Title: Proximity partners of MCL1 in human HCT116 colon cancer cells by TurboID biotinylation

MCL1 is an anti-apoptotic member of the BCL-2 family that holds back mitochondrial cell death by binding pro-apoptotic proteins, and it is usually thought to promote chemoresistance; this study questions whether MCL1 mediates chemoresistance in colon cancer cells. Human HCT116 colon cancer cells transiently expressed MCL1 fused to the biotin ligase TurboID, which biotinylates proteins near the bait in living cells. Biotinylated proteins were captured on streptavidin beads and compared with pull-downs from cells expressing TurboID fused to GFP, which controls for background labelling and bead binding.

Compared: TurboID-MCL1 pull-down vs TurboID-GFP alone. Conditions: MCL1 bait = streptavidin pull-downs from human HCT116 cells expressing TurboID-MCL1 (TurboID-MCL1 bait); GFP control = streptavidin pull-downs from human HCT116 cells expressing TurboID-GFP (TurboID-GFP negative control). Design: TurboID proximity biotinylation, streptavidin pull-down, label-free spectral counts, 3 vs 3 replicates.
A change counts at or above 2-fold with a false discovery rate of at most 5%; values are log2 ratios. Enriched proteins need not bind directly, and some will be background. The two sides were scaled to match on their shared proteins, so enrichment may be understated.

Of 2189 proteins tested, 23 were enriched.

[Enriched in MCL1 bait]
DFFA – DNA fragmentation factor subunit alpha [+5.4, 3/3 agree]
RBM26 – RNA-binding protein 26 [+4.8, 3/3 agree]
EPHA2 – Ephrin type-A receptor 2 [+4.5, 3/3 agree]
BCAS2 – Pre-mRNA-splicing factor SPF27 [+4.3, 3/3 agree]
SNX5 – Sorting nexin-5 [+3.9, 3/3 agree]
SCRIB – Protein scribble homolog [+2.4, 3/3 agree]

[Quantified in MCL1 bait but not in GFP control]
MCL1 – Induced myeloid leukemia cell differentiation protein Mcl-1 [3/3 replicates]
BID – BH3-interacting domain death agonist [3/3 replicates]
TPT1 – Translationally-controlled tumor protein [3/3 replicates]
SYAP1 – Synapse-associated protein 1 [3/3 replicates]
VBP1 – Prefoldin subunit 3 [3/3 replicates]
VCPIP1 – Deubiquitinating protein VCPIP1 [3/3 replicates]
TRIP11 – Thyroid receptor-interacting protein 11 [3/3 replicates]
EXOC7 – Exocyst complex component 7 [3/3 replicates]
TACC2 – Transforming acidic coiled-coil-containing protein 2 [3/3 replicates]
ANKRD17 – Ankyrin repeat domain-containing protein 17 [3/3 replicates]
RUFY1 – RUN and FYVE domain-containing protein 1 [3/3 replicates]
DNAJA1 – DnaJ homolog subfamily A member 1 [3/3 replicates]
SYNRG – Synergin gamma [3/3 replicates]
TAF7 – Transcription initiation factor TFIID subunit 7 [3/3 replicates]
LIMD1 – LIM domain-containing protein 1 [3/3 replicates]
PPP1R13L – RelA-associated inhibitor [3/3 replicates]
FBXO30 – F-box only protein 30 [3/3 replicates]

The bait itself and BID, a BH3-only pro-apoptotic protein that MCL1 binds directly, were detected only in MCL1 pull-downs. TPT1 (TCTP), a reported MCL1 partner, was also found only with the bait. Proximity labelling tags neighbouring proteins as well as direct binders, so enrichment alone does not show a physical interaction.